Title: Rbmxl1 (RNA binding motif protein, X-linked-like-1) in Rattus norvegicus

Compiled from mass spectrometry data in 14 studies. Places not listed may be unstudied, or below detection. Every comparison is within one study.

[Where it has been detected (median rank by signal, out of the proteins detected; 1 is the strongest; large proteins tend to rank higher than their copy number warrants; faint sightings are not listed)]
- atrial cardiomyocytes — rank 350 of 4400 (1 study)
- R28 cells — rank 400 of 4200 (1 study)
- spleen — rank 580 of 2600 (1 study)
- lung — rank 720 of 2700 (1 study)
- NR8383 cells — rank 1600 of 6000 (1 study)
- testis — rank 1100 of 2900 (3 studies, 770 to 1300)
- brain — rank 1300 of 2800 (4 studies, 710 to 1500)
- liver — rank 1300 of 2600 (3 studies, 790 to 1400)
- PC12 cells — rank 1600 of 3700 (2 studies, 1500 to 1700)
- kidney — rank 1400 of 2700 (3 studies, 1300 to 1800)
- INS-1E cells — rank 3000 of 10000 (1 study)
- right atrium — rank 3600 of 5700 (1 study)
- left atrium — rank 3700 of 5600 (1 study)

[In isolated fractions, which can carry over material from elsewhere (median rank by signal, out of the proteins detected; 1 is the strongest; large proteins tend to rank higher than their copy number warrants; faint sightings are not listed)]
- cardiomyocytes, membranes and myofilaments — rank 340 of 1500 (1 study)
- INS-1E cells, nucleus — rank 860 of 9300 (1 study)
- liver, microsomes — rank 1500 of 5400 (1 study)

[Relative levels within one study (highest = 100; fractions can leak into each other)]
- spleen 100, testis 83, lung 79, brain 58, down to heart 19
- fractions of INS-1E cells: nucleus 100, whole 14, membranes 13, cytoplasm 2

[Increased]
- pork protein diet vs casein diet — liver of male Sprague-Dawley rats — 1.8x (n=10)

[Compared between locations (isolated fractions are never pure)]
- cytoplasm vs total lysate — Rattus norvegicus INS-1E cells — 9x lower (n=3)
- nucleus vs total lysate — Rattus norvegicus INS-1E cells — 6.8x higher (n=3)
- kidney vs lung — Rattus norvegicus — 2.8x lower (n=8, technical repeats)
- liver vs brain — Rattus norvegicus — 2.2x lower (n=8, technical repeats)
- testis vs liver, both fresh frozen — Rattus norvegicus — 1.5x higher (n=4)
- testis vs liver — Rattus norvegicus — 2.3x higher (n=3)